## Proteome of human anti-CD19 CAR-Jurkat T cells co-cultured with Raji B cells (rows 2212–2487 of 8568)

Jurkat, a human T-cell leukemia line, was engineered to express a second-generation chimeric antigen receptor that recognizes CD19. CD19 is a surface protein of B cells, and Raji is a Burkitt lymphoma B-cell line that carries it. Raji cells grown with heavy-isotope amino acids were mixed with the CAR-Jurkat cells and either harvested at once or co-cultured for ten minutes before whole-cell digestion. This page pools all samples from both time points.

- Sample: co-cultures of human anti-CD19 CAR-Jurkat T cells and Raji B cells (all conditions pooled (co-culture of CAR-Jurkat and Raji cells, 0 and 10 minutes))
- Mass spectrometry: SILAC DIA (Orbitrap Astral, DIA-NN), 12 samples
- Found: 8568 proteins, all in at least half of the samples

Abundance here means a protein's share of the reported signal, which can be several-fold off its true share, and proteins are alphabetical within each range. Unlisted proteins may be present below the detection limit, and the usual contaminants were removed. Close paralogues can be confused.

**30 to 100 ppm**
gene	description
AARSD1	Alanyl-tRNA editing protein Aarsd1
ABHD10	Palmitoyl-protein thioesterase ABHD10, mitochondrial
ACAA1	3-ketoacyl-CoA thiolase, peroxisomal
ACO1	Cytoplasmic aconitate hydratase
ADGB	Androglobin
AGPS	Alkyldihydroxyacetonephosphate synthase, peroxisomal
AK6	Adenylate kinase isoenzyme 6
ANAPC1	Anaphase-promoting complex subunit 1
ANKLE2	Ankyrin repeat and LEM domain-containing protein 2
ANXA1	Annexin A1
ANXA2	Annexin A2
ANXA4	Annexin A4
ARID4A	AT-rich interactive domain-containing protein 4A
ARL8B	ADP-ribosylation factor-like protein 8B
ATAD3B	ATPase family AAA domain-containing protein 3B
ATG3	Ubiquitin-like-conjugating enzyme ATG3
ATP6V0D1	V-type proton ATPase subunit d 1
ATP6V1G1	V-type proton ATPase subunit G 1
BCKDHB	2-oxoisovalerate dehydrogenase subunit beta, mitochondrial
BDH2	Dehydrogenase/reductase SDR family member 6
BRCA1	Breast cancer type 1 susceptibility protein
C17orf75	Protein Njmu-R1
CALCOCO2	Calcium-binding and coiled-coil domain-containing protein 2
CARS2	Probable cysteine--tRNA ligase, mitochondrial
CBS	Cystathionine beta-synthase
CCDC12	Coiled-coil domain-containing protein 12
CCDC86	Coiled-coil domain-containing protein 86
CCDC88C	Protein Daple
CDC73	Parafibromin
CEBPZ	CCAAT/enhancer-binding protein zeta
CELF2	CUGBP Elav-like family member 2
CHAMP1	Chromosome alignment-maintaining phosphoprotein 1
CHD1L	Chromodomain-helicase-DNA-binding protein 1-like
CHERP	Calcium homeostasis endoplasmic reticulum protein
CHMP4A	Charged multivesicular body protein 4a
CLIP1	CAP-Gly domain-containing linker protein 1
CLPTM1	Putative lipid scramblase CLPTM1
COG7	Conserved oligomeric Golgi complex subunit 7
COL18A1	Collagen alpha-1(XVIII) chain
COMMD4	COMM domain-containing protein 4
COPE	Coatomer subunit epsilon
COX7C	Cytochrome c oxidase subunit 7C, mitochondrial
CPOX	Oxygen-dependent coproporphyrinogen-III oxidase, mitochondrial
CPSF1	Cleavage and polyadenylation specificity factor subunit 1
CREB1	Cyclic AMP-responsive element-binding protein 1
CSTF2	Cleavage stimulation factor subunit 2
CTBP1	C-terminal-binding protein 1
CUL1	Cullin-1
CUL2	Cullin-2
DCAF16	DDB1- and CUL4-associated factor 16
DCTPP1	dCTP pyrophosphatase 1
DDRGK1	DDRGK domain-containing protein 1
DDX54	ATP-dependent RNA helicase DDX54
DHPS	Deoxyhypusine synthase
DHTKD1	2-oxoadipate dehydrogenase complex component E1
ECI2	Enoyl-CoA delta isomerase 2
ECPAS	Proteasome adapter and scaffold protein ECM29
EDEM3	ER degradation-enhancing alpha-mannosidase-like protein 3
EEF2KMT	Protein-lysine N-methyltransferase EEF2KMT
EIF2AK3	Eukaryotic translation initiation factor 2-alpha kinase 3
EIF2AK4	eIF-2-alpha kinase GCN2
EML4	Echinoderm microtubule-associated protein-like 4
ENDOD1	Endonuclease domain-containing 1 protein
EPS15L1	Epidermal growth factor receptor substrate 15-like 1
EVL	Ena/VASP-like protein
EXOSC6	Exosome complex component MTR3
EXOSC9	Exosome complex component RRP45
F8A1	40-kDa huntingtin-associated protein
FAHD2A	Oxaloacetate tautomerase FAHD2A, mitochondrial
FAM98A	Protein FAM98A
FANCD2	Fanconi anemia group D2 protein
FGR	Tyrosine-protein kinase Fgr
FIP1L1	Pre-mRNA 3'-end-processing factor FIP1
FOXK1	Forkhead box protein K1
GALNT7	N-acetylgalactosaminyltransferase 7
GAPVD1	GTPase-activating protein and VPS9 domain-containing protein 1
GCLC	Glutamate--cysteine ligase catalytic subunit
GCLM	Glutamate--cysteine ligase regulatory subunit
GDI1	Rab GDP dissociation inhibitor alpha
GFRA1	GDNF family receptor alpha-1
GGCT	Gamma-glutamylcyclotransferase
GK	Glycerol kinase
GLRX	Glutaredoxin-1
GMIP	GEM-interacting protein
GOLGB1	Golgin subfamily B member 1
GRPEL2	GrpE protein homolog 2, mitochondrial
GSTK1	Glutathione S-transferase kappa 1
GYG1	Glycogenin-1
HDDC2	5'-deoxynucleotidase HDDC2
HMGN1	Non-histone chromosomal protein HMG-14
HMOX2	Heme oxygenase 2
HS2ST1	Heparan sulfate 2-O-sulfotransferase 1
HTT	Huntingtin
ICAM3	Intercellular adhesion molecule 3
IKZF1	DNA-binding protein Ikaros
IL16	Pro-interleukin-16
IMP4	U3 small nucleolar ribonucleoprotein protein IMP4
ITGB6	Integrin beta-6
ITPRIP	Inositol 1,4,5-trisphosphate receptor-interacting protein
IVD	Isovaleryl-CoA dehydrogenase, mitochondrial
JMJD1C	Probable JmjC domain-containing histone demethylation protein 2C
JPT1	Jupiter microtubule associated homolog 1
KIF2A	Kinesin-like protein KIF2A
KPNA1	Importin subunit alpha-5
KYAT3	Kynurenine--oxoglutarate transaminase 3
LDAH	Lipid droplet-associated hydrolase
LEF1	Lymphoid enhancer-binding factor 1
LRSAM1	E3 ubiquitin-protein ligase LRSAM1
LSM1	U6 snRNA-associated Sm-like protein LSm1
LYRM7	Complex III assembly factor LYRM7
MAGT1	Dolichyl-diphosphooligosaccharide--protein glycosyltransferase subunit MAGT1
MAN2B1	Lysosomal alpha-mannosidase
MAP4K4	Mitogen-activated protein kinase kinase kinase kinase 4
MAPRE2	Microtubule-associated protein RP/EB family member 2
MAX	Protein max
MDC1	Mediator of DNA damage checkpoint protein 1
MEAF6	Chromatin modification-related protein MEAF6
MED26	Mediator of RNA polymerase II transcription subunit 26
Mgu	Uroporphyrinogen-III synthase
MMUT	Methylmalonyl-CoA mutase, mitochondrial
MOGS	Mannosyl-oligosaccharide glucosidase
MRPL1	Large ribosomal subunit protein uL1m
MRPL11	Large ribosomal subunit protein uL11m
MRPL19	Large ribosomal subunit protein bL19m
MRPL40	Large ribosomal subunit protein mL40
MRPL57	Large ribosomal subunit protein mL63
MRPL9	Large ribosomal subunit protein bL9m
MRPS18B	Small ribosomal subunit protein mS40
MRPS22	Small ribosomal subunit protein mS22
MSH2	DNA mismatch repair protein Msh2
MTAP	S-methyl-5'-thioadenosine phosphorylase
MTX2	Metaxin-2
MYCBP2	E3 ubiquitin-protein ligase MYCBP2
MYG1	MYG1 exonuclease
NAA25	N-alpha-acetyltransferase 25, NatB auxiliary subunit
NCBP2	Nuclear cap-binding protein subunit 2
NDUFB5	NADH dehydrogenase [ubiquinone] 1 beta subcomplex subunit 5, mitochondrial
NEK9	Serine/threonine-protein kinase Nek9
NFKB1	Nuclear factor NF-kappa-B p105 subunit
NGDN	Neuroguidin
NIPBL	Nipped-B-like protein
NOMO1	BOS complex subunit NOMO1
NOP14	Nucleolar protein 14
NPLOC4	Nuclear protein localization protein 4 homolog
NR2C2	Nuclear receptor subfamily 2 group C member 2
NUDT1	Oxidized purine nucleoside triphosphate hydrolase
OAS3	2'-5'-oligoadenylate synthase 3
OCIAD2	OCIA domain-containing protein 2
OGFOD1	Prolyl 3-hydroxylase OGFOD1
OSBPL8	Oxysterol-binding protein-related protein 8
OXNAD1	Oxidoreductase NAD-binding domain-containing protein 1
P3H1	Prolyl 3-hydroxylase 1
PARN	Poly(A)-specific ribonuclease PARN
PBDC1	Protein PBDC1
PBRM1	Protein polybromo-1
PCF11	Pre-mRNA cleavage complex 2 protein Pcf11
PEG10	Retrotransposon-derived protein PEG10
PEX5L	PEX5-related protein
PGK2	Phosphoglycerate kinase 2
PIK3R1	Phosphatidylinositol 3-kinase regulatory subunit alpha
PIP4K2A	Phosphatidylinositol 5-phosphate 4-kinase type-2 alpha
PITPNB	Phosphatidylinositol transfer protein beta isoform
PITRM1	Presequence protease, mitochondrial
PNO1	RNA-binding protein PNO1
POLR1A	DNA-directed RNA polymerase I subunit RPA1
POLR2K	DNA-directed RNA polymerases I, II, and III subunit RPABC4
POLR2M	DNA-directed RNA polymerase II subunit GRINL1A
PPP2R2A	Serine/threonine-protein phosphatase 2A 55 kDa regulatory subunit B alpha isoform
PPP2R5D	Serine/threonine-protein phosphatase 2A 56 kDa regulatory subunit delta isoform
PPP3CA	Protein phosphatase 3 catalytic subunit alpha
PPP4C	Serine/threonine-protein phosphatase 4 catalytic subunit
PPP5C	Serine/threonine-protein phosphatase 5
PRIM1	DNA primase small subunit
PRPF4	U4/U6 small nuclear ribonucleoprotein Prp4
PSMF1	Proteasome inhibitor PI31 subunit
PTMS	Parathymosin
PTPN1	Tyrosine-protein phosphatase non-receptor type 1
PTPN6	Tyrosine-protein phosphatase non-receptor type 6
PUM3	Pumilio homolog 3
PYGB	Glycogen phosphorylase, brain form
QTRT2	Queuine tRNA-ribosyltransferase accessory subunit 2
RABGGTA	Geranylgeranyl transferase type-2 subunit alpha
RAE1	mRNA export factor RAE1
RCL1	RNA 3'-terminal phosphate cyclase-like protein
REXO4	RNA exonuclease 4
RHEB	GTP-binding protein Rheb
RHOC	Rho-related GTP-binding protein RhoC
RIPK2	Receptor-interacting serine/threonine-protein kinase 2
RMDN1	Regulator of microtubule dynamics protein 1
RNF114	E3 ubiquitin-protein ligase RNF114
RNF2	E3 ubiquitin-protein ligase RING2
RNF5	E3 ubiquitin-protein ligase RNF5
RPF2	Ribosome production factor 2 homolog
RPL7L1	Ribosomal protein uL30-like
RPRD1B	Regulation of nuclear pre-mRNA domain-containing protein 1B
RRBP1	Ribosome-binding protein 1
RTF2	Replication termination factor 2
RTN4	Reticulon-4
SAMHD1	Deoxynucleoside triphosphate triphosphohydrolase SAMHD1
SART3	Spliceosome associated factor 3, U4/U6 recycling protein
SBNO1	Protein strawberry notch homolog 1
SCFD1	Sec1 family domain-containing protein 1
SCRIB	Protein scribble homolog
SCYL2	SCY1-like protein 2
SDF2L1	Stromal cell-derived factor 2-like protein 1
SEC11A	Signal peptidase complex catalytic subunit SEC11A
SEC11C	Signal peptidase complex catalytic subunit SEC11C
SEC31A	Protein transport protein Sec31A
SENP2	Sentrin-specific protease 2
SERF2	Small EDRK-rich factor 2
SERPINB8	Serpin B8
SETX	Probable helicase senataxin
SLAMF1	Signaling lymphocytic activation molecule
SLC41A3	Solute carrier family 41 member 3
SLIT1	Slit homolog 1 protein
SMAP	Small acidic protein
SMARCE1	SWI/SNF-related matrix-associated actin-dependent regulator of chromatin subfamily E member 1
SMG1	Serine/threonine-protein kinase SMG1
SNX12	Sorting nexin-12
SNX29P2	Putative protein SNX29P2
SPAG5	Sperm-associated antigen 5
SREBF2	Sterol regulatory element-binding protein 2
STAT1	Signal transducer and activator of transcription 1-alpha/beta
STAU1	Double-stranded RNA-binding protein Staufen homolog 1
STK35	Serine/threonine-protein kinase 35
STK4	Serine/threonine-protein kinase 4
STUB1	E3 ubiquitin-protein ligase CHIP
STXBP1	Syntaxin-binding protein 1
SUN2	SUN domain-containing protein 2
SURF6	Surfeit locus protein 6
SYNJ2BP	Synaptojanin-2-binding protein
TBL1XR1	F-box-like/WD repeat-containing protein TBL1XR1
TCF25	Ribosome quality control complex subunit TCF25
TDRD3	Tudor domain-containing protein 3
THOC7	THO complex subunit 7
THUMPD1	THUMP domain-containing protein 1
TIA1	Cytotoxic granule associated RNA binding protein TIA1
TINF2	TERF1-interacting nuclear factor 2
TM9SF2	Transmembrane 9 superfamily member 2
TMCO1	Calcium load-activated calcium channel
TMEM223	Transmembrane protein 223
TMEM30A	Cell cycle control protein 50A
TMEM43	Transmembrane protein 43
TMF1	TATA element modulatory factor
TRAF1	TNF receptor-associated factor 1
TRAPPC13	Trafficking protein particle complex subunit 13
TRBV12-3	T cell receptor beta variable 12-3
TRIM14	Tripartite motif-containing protein 14
UBA3	NEDD8-activating enzyme E1 catalytic subunit
UBE2O	(E3-independent) E2 ubiquitin-conjugating enzyme
UGDH	UDP-glucose 6-dehydrogenase
UNC119	Protein unc-119 homolog A
URB1	Nucleolar pre-ribosomal-associated protein 1
USP11	Ubiquitin carboxyl-terminal hydrolase 11
USP3	Ubiquitin carboxyl-terminal hydrolase 3
USP34	Ubiquitin carboxyl-terminal hydrolase 34
USP42	Ubiquitin carboxyl-terminal hydrolase 42
VAV3	Guanine nucleotide exchange factor VAV3
VCL	Vinculin
VPS25	Vacuolar protein-sorting-associated protein 25
VPS33B	Vacuolar protein sorting-associated protein 33B
WASF2	Actin-binding protein WASF2
WASHC4	WASH complex subunit 4
WDHD1	WD repeat and HMG-box DNA-binding protein 1
WDR18	WD repeat-containing protein 18
WDR5	WD repeat-containing protein 5
WDR55	WD repeat-containing protein 55
WDR62	WD repeat-containing protein 62
WDTC1	WD and tetratricopeptide repeats protein 1
WIZ	Protein Wiz
XPO6	Exportin-6
YARS2	Tyrosine--tRNA ligase, mitochondrial
ZC3H15	Zinc finger CCCH domain-containing protein 15
ZMPSTE24	CAAX prenyl protease 1 homolog
ZMYM1	Zinc finger MYM-type protein 1
ZNF428	Zinc finger protein 428